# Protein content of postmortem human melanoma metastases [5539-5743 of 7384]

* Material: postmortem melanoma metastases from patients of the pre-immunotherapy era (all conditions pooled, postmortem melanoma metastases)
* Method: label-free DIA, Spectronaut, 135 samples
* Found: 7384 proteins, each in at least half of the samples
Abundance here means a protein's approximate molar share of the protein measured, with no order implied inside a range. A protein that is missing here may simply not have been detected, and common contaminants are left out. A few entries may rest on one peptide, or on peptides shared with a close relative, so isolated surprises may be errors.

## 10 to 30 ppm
* ABT1
* ACAD10
* ACBD6
* ACSS3
* ALDH1L2
* AMPD3
* ANKRD54
* AQR
* ARHGAP35
* ATG101
* BAD
* BAK1
* BCAS3
* BMP2K
* BNIP3L
* BSDC1
* BTN2A1
* C3orf38
* C5orf22
* C6orf120
* CAMSAP2
* CASP7
* CBLL1
* CCDC12
* CD300A
* CDC27
* CDKAL1
* CENPC
* CEP131
* CFD
* CHCHD7
* CLMN
* COL22A1
* COQ3
* CRABP1
* CRCP
* CRTC1
* CTDSP1
* CTDSPL2
* CTNNA2
* CUX1
* CXorf38
* CYP7B1
* DCP1A
* DDX49
* DEPTOR
* DMXL2
* DNAJC17
* DOHH
* EDC3
* EIF2AK4
* ELOA
* ENPP1
* ERBB2
* ERI1
* ESF1
* F11
* FAM20B
* FBXL18
* GMEB2
* GPSM3
* GSK3A
* GUF1
* HEATR1
* HPS5
* IFIH1
* IGFBP3
* IGLV6-57
* INTS10
* INTS2
* ITIH5
* JMJD6
* KBTBD2
* KIAA1143
* KLC2
* L1CAM
* LAMB3
* LIMD2
* LIMK1
* LRSAM1
* LRWD1
* MAEA
* MAF1
* MAL2
* MED4
* MEF2D
* MEN1
* MID1
* MIEF1
* MIER1
* MIOS
* MME
* MNAT1
* MOCS3
* MRPL55
* MTMR2
* MTSS1
* MUL1
* MYO1G
* NABP2
* NCAPD2
* NCDN
* NEDD4
* NFYB
* NIPBL
* NISCH
* NKAP
* NKIRAS2
* OAS1
* ORC5
* OTUD7B
* PACS2
* PDCD2L
* PDZD11
* PFKFB3
* PHF1
* PHF14
* PIGO
* PLA2G15
* POGLUT2
* POLD1
* POLR1G
* POLR3C
* POMT2
* POU2F1
* PPFIA1
* PPP1R3D
* PRPF18
* Q6ZMK1, Cysteine and histidine-rich protein 1
* Q6ZSR9, Uncharacterized protein FLJ45252
* RAB11A
* RABGEF1
* RAPGEF6
* RBMX2
* RBSN
* REXO4
* RFX1
* RICTOR
* RIOX1
* RLBP1
* RMDN2
* RNASEH2B
* RNF113A
* RRP36
* RRP7A
* RXRA
* SAMSN1
* SELENOM
* SGCB
* SHROOM2
* SIGLEC1
* SIKE1
* SLC25A46
* SLC2A13
* SLC30A5
* SLC35E1
* SLC4A1AP
* SMAD5
* SNX15
* SNX7
* SP1
* SPOUT1
* SPRED1
* ST3GAL6
* STEAP3
* STX17
* SUGP1
* SVIP
* TBC1D22A
* TFR2
* THADA
* THEMIS2
* TLCD3A
* TMEM160
* TMEM222
* TNS2
* TNXB
* TOR1B
* TOX4
* TP53I11
* TPST2
* TRABD
* TRAF1
* TRAF6
* TRAPPC12
* TRIM38
* TRIM5
* TRMT61A
* TTC19
* TTI1
* UBE2E1
* UBR5
* UPF3B
* USP11
* USP13
* USP22
* USP48
* USP8
* VIPAS39
* WDR46
* YME1L1
* ZFP36L1
* ZNF845
* ZSWIM8
* ZZEF1